## Glypican-6 (GPC6), Sus scrofa

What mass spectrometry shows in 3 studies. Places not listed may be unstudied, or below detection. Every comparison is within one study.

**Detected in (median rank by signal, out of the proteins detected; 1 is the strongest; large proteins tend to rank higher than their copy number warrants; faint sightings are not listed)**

• small intestine submucosa — #860 of 1300 (1 study)
• granulosa cells — #1700 of 3100 (1 study)
• endometrium — #3500 of 5100 (1 study)